# FRMD5 – FERM domain-containing protein 5 in Homo sapiens

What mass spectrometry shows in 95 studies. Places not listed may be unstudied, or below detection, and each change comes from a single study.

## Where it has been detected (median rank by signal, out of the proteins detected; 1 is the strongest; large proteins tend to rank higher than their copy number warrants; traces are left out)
- LGG275 astrocytoma cells [no. 1300 of 5300 (1 study)]
- iPSC-derived astrocytes (Homo sapiens with JC polyomavirus) [no. 1700 of 7600 (1 study)]
- hippocampus [no. 2100 of 5300 (1 study)]
- CA1 region of hippocampus [no. 2100 of 5300 (1 study)]
- intestinal epithelial cell monolayers [no. 2200 of 5500 (1 study)]
- left ventricle [no. 2400 of 6200 (3 studies, 1900 to 2500)]
- EBC-1 cells [no. 2600 of 7100 (1 study)]
- PEO1 cells [no. 2800 of 6300 (1 study)]
- blastocyst [no. 2800 of 5800 (1 study)]
- U251 cells [no. 3000 of 5400 (1 study)]
- white matter [no. 3400 of 6900 (1 study)]
- retinal pigment epithelium [no. 3500 of 7100 (1 study)]
- kidney endothelial cells [no. 3900 of 8500 (1 study)]
- iPSC-derived neural cells [no. 3900 of 8300 (1 study)]
- glioma stem cells [no. 4100 of 8500 (2 studies, 4000 to 4200)]
- heart [no. 3000 of 4300 (2 studies, 2900 to 3000)]
- heart left ventricle [no. 3400 of 5500 (3 studies, 2200 to 5300)]
- N/TERT-1 keratinocytes [no. 3800 of 6900 (1 study)]
- cardiac endothelial cells [no. 4200 of 8400 (1 study)]
- lung endothelial cells [no. 4300 of 8500 (1 study)]
- aortic endothelial cells [no. 4400 of 8600 (1 study)]
- low-grade serous ovarian carcinoma cell lines [no. 3500 of 5500 (1 study)]
- iPSC-derived astrocytes [no. 3700 of 6100 (2 studies, 3400 to 3900)]
- OVCAR-3 cells [no. 4500 of 8700 (2 studies, 2600 to 6300)]
- MD55A3 cells [no. 4200 of 7700 (1 study)]
- myocardium [no. 3800 of 6000 (1 study)]
- IMR-90 cells [no. 4200 of 7500 (1 study)]
- A375 cells [no. 4300 of 7500 (2 studies, 3600 to 4900)]
- HT-1080 cells [no. 4700 of 8900 (1 study)]
- HCT116 cells [no. 4500 of 8300 (7 studies, 2700 to 5600)]
- brain endothelial cells [no. 4600 of 8500 (1 study)]
- prefrontal cortex [no. 4700 of 8500 (1 study)]
- blood outgrowth endothelial cells [no. 4600 of 8300 (1 study)]
- Huh7 cells [no. 4400 of 7200 (1 study)]
- WM239A cells [no. 4400 of 7200 (1 study)]
- iPSC-derived cardiomyocytes [no. 4200 of 6200 (3 studies, 3900 to 7000)]
- brain [no. 4200 of 6300 (1 study)]
- induced neurons [no. 4800 of 7800 (2 studies, 4100 to 5500)]
- kidney tubular epithelial cells [no. 5200 of 9200 (1 study)]
- iPSC-derived dopaminergic neurons [no. 5100 of 8800 (1 study)]
- iPSC-derived neuronal cells [no. 4800 of 7600 (1 study)]
- LPS141 cells [no. 4500 of 6600 (1 study)]
- SK-MEL-147 cells [no. 4900 of 8000 (1 study)]
- PANC-1 cells [no. 5100 of 8400 (1 study)]
- LS1034 cells [no. 5100 of 7900 (1 study)]
- U2OS cells [no. 5100 of 8000 (5 studies, 2600 to 6600)]
- iPSC-derived retinal pigment epithelium [no. 5100 of 7600 (1 study)]
- ARPE-19 cells [no. 5300 of 8300 (1 study)]
- liver endothelial cells [no. 5400 of 8400 (1 study)]
- SK-MEL-28 cells [no. 6200 of 11000 (1 study)]
- PC-3 cells [no. 5700 of 9000 (1 study)]
- SH-SY5Y cells [no. 5500 of 8400 (1 study)]
- MDA-MB-231 cells [no. 5800 of 9300 (3 studies, 4600 to 5900)]
- LS180 cells [no. 6400 of 11000 (1 study)]
- SK-MEL-2 cells [no. 5600 of 8000 (1 study)]
- HUVEC [no. 5900 of 8500 (1 study)]
- induced pluripotent stem cells [no. 6600 of 9600 (1 study)]
- 1321N1 cells [no. 7400 of 11000 (1 study)]

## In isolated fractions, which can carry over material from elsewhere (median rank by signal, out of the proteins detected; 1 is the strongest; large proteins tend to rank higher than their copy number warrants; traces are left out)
- iPSC-derived astrocytes, extracellular vesicles [no. 640 of 2700 (1 study)]
- HCT116 cells, nucleus [no. 1300 of 4700 (1 study)]
- angular gyrus, sarkosyl-insoluble fraction [no. 1800 of 7500 (1 study)]
- glioblastoma cells, mitochondria-associated membranes [no. 1900 of 7500 (1 study)]

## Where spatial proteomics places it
- plasma membrane [U2OS cells]
- endoplasmic reticulum [iNeurons]

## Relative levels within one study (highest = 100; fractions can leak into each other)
- biliary tract cancer cell lines 100, thyroid cancer cells 60, skin cancer cell lines 60, stomach cancer cell lines 52, down to liver cancer cell lines 20
- BT-549 cells 100, HCC1954 cells 96, HCC1937 cells 77, LCC2 cells 51, down to SK-BR-3 cells 31
- HCC1143 cells 100, SUM149PT cells 55, MDA-MB-157 cells 46, BT-20 cells 45, down to HCC1419 cells 23

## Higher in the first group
- adrenal gland tissue from children | adrenocortical tumour vs normal adrenal tissue | 1.7× (n=32)
- 10-week cortical organoids differentiated from human induced pluripotent stem cells vs human induced pluripotent stem cells (UCLiOO017-A-1 line) | cortical organoids (IDMA medium) vs undifferentiated iPSCs | quantified only in IDMA organoid (n=3)
- cultured human cells | FBL knockdown vs scrambled control, 96 h | 1.3× (n=3)
- human neural stem cells differentiated in culture for 14 days vs human neural stem cells in culture | 14 days of differentiation (PBS) vs undifferentiated | 1.7× (n=3)
- human neocortex-derived neuroepithelial stem cell cultures | 90 days of differentiation vs undifferentiated stem cells | 2.2× (n=3)
- human HCT116 colorectal cancer cells | BRG1 knockout after 8 months vs early time point | 1.4× (n=2)
- human IMR90 lung fibroblasts | replicative senescence vs proliferative | 1.5× (n=4)
- human hiPSC-derived Ngn2-induced neurons vs human hiPSCs | Ngn2-induced neurons (18 days) vs hiPSCs | 5.2× (n=2)
- human iPSC-derived cells carrying doxycycline-inducible NGN2, cultured feeder-free | day 7 of neuronal induction vs undifferentiated iPSCs | 1.8× (n=3)
- human iPSC-derived cells carrying doxycycline-inducible NGN2, cultured feeder-free | day 14 of neuronal induction vs undifferentiated iPSCs | 2.1× (n=3)
- human iPSC-derived cardiomyocytes | day 60 vs day 5 of maturation, cTnC D65A mutant | 2.7× (n=3)
- human KOLF2.1J iPSCs differentiated into neurons in culture | day 7 of neuronal differentiation vs undifferentiated iPSCs | 7.9× (n=5)
- human KOLF2.1J iPSCs differentiated into neurons in culture | day 10 of neuronal differentiation vs undifferentiated iPSCs | 4.8× (n=5)
- human KOLF2.1J iPSCs differentiated into neurons in culture | day 14 of neuronal differentiation vs undifferentiated iPSCs | 4.2× (n=5)
- human KOLF2.1J iPSCs differentiated into neurons in culture | day 21 of neuronal differentiation vs undifferentiated iPSCs | 4.7× (n=5)
- human KOLF2.1J iPSCs differentiated into neurons in culture | day 28 of neuronal differentiation vs undifferentiated iPSCs | 4.3× (n=5)
- human KGN granulosa tumor cells | PUM2 siRNA vs non-targeting siRNA | 1.6× (n=3)
- human PaTu-8902 pancreatic cancer cells | 500 nM brequinar (7 days) vs DMSO | 1.4× (n=3)
- human ReNcell neural stem cells differentiated into neurons | day 3 vs day 0 of neuronal induction, 2D culture | 1.7× (n=2)
- human ReNcell neural stem cells differentiated into neurons | day 8 vs day 0 of neuronal induction, 2D culture | 1.5× (n=2)
- human ReNcell neural stem cells differentiated into neurons | day 3 vs day 0 of neuronal induction, 3D culture | 1.4× (n=2)
- human ReNcell neural stem cells differentiated into neurons | day 8 vs day 0 of neuronal induction, 3D culture | 1.6× (n=2)
- human ReNcell neural stem cells differentiated into neurons | day 18 vs day 0 of neuronal induction, 3D culture | 1.5× (n=2)
- intact dorsal forebrain-enriched telencephalic organoids grown from human H9 embryonic stem cells | day 60 vs day 40 | 1.3× (n=3)
- human U2OS osteosarcoma cells | Nutlin-3a (24 h) vs DMSO, in parental cells | 4.3× (n=10)

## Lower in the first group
- BRAF-inhibitor-resistant human A375R melanoma cells selected with PLX4032 vs human A375 melanoma cells | BRAF-inhibitor-resistant A375R vs parental A375, both DMSO-treated | quantified only in A375 DMSO (n=4)
- primary human brain astrocytes cultured from healthy cortical tissue | SARS-CoV-2 infection vs mock | 1.9× (n=3)
- primary human brain astrocytes cultured from healthy cortical tissue | HIV-1 and SARS-CoV-2 co-infection vs mock | 1.7× (n=3)
- cultured human cells | covalent PIN1 inhibitor CL41 vs DMSO | 1.6× (n=2)
- cultured human cells | covalent PIN1 inhibitor CL71 vs DMSO | 1.4× (n=2)
- cultured human cells | covalent PIN1 inhibitor CL74 vs DMSO | 1.3× (n=2)
- human HT29 colorectal cancer cells | PHD2 and GSTP1 double knockout vs control | 1.8× (n=3)
- proliferative early-passage human IMR90 lung fibroblasts | DMAG-17 (3 days) vs untreated | 1.9× (n=3)
- human K029A melanoma cells | chronic BRAF-inhibitor resistant vs parental, both DMSO-treated | 1.5× (n=3)
- primary human retinal endothelial cells | miR-143 mimic vs scrambled control miRNA | 1.5× (n=4)
- human induced pluripotent stem cell-derived retinal pigment epithelium monolayers | 48 h after enzymatic dissociation vs undissociated monolayer | 1.4× (n=3)
- human SH-SY5Y neuroblastoma cells | differentiation for 10 days vs undifferentiated, wild type | 1.6× (n=3)

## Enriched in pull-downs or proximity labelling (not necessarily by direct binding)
- anti-HA pull-downs from human cultured cells arrested in mitosis with nocodazole and treated with BI-2536 | PLK1-3HA pull-down vs control pull-down | 15× (n=6)

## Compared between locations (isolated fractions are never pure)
- extracellular vesicles isolated by density gradient from postmortem brain tissue of individuals with Alzheimer's disease | density fraction 4 (endo-lysosomal-enriched EVs) vs fraction 1 (plasma membrane-enriched EVs) | 2.2× higher (n=8)
- extracellular vesicles isolated by density gradient from postmortem brain tissue of individuals with Alzheimer's disease | density fraction 7 (mitochondria-enriched EVs) vs fraction 4 (endo-lysosomal-enriched EVs) | 2× lower (n=8)
- sorted cells of the IDH1-mutant astrocytoma-derived line LGG275 after growth factor withdrawal | CD44-negative GLAST-negative oligodendrocyte-like cells vs CD44-positive GLAST-positive astrocyte-like cells | 3× lower (n=3)

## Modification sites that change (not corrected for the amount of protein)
- S306 phosphorylation (Q7Z6J6): human cardiac myocytes (HCM) in culture | 10% serum (10 min) vs untreated | 20× lower (n=4)
- S351 phosphorylation (Q7Z6J6): human cardiac myocytes (HCM) in culture | 10% serum (10 min) vs untreated | 3.5× lower (n=4)
- S354 phosphorylation (Q7Z6J6): human PANC-1 pancreatic carcinoma cells | vvDD-IL2 vaccinia virus infection vs mock | 1.5× higher (n=4)
- S363 phosphorylation (Q7Z6J6): human ML-1 cells | 10% serum (10 min) vs untreated | 16× lower (n=4)
- S375 phosphorylation (Q7Z6J6): human cardiac myocytes (HCM) in culture | 10% serum (10 min) vs untreated | 1.6× lower (n=4)
- S396 phosphorylation (Q7Z6J6): human DLD-1 cells | 10% serum (10 min) vs untreated | 16× higher (n=4)
- S396 phosphorylation (Q7Z6J6): human HCT116 cells | Salmonella infection (30 min) vs uninfected | 2.8× higher (n=3)
- S396 phosphorylation (Q7Z6J6): human HCT116 cells | Salmonella infection (2 h) vs uninfected | 1.9× higher (n=3)
- T466 phosphorylation (Q7Z6J6): human cardiac myocytes (HCM) in culture | 10% serum (10 min) vs untreated | 71× higher (n=4)
- T466 phosphorylation (Q7Z6J6): human DLD-1 cells | 10% serum (10 min) vs untreated | 6.8× higher (n=4)
- T466 phosphorylation (Q7Z6J6): human HCT116 cells | Salmonella infection (30 min) vs uninfected | 2.3× higher (n=3)
- T466 phosphorylation (Q7Z6J6): human HCT116 cells | Salmonella infection (2 h) vs uninfected | 2.1× higher (n=3)
- T466 phosphorylation (Q7Z6J6): human pluripotent stem cells differentiating into cerebral organoids | 8 days vs 0 min of differentiation | 1.7× higher (n=4)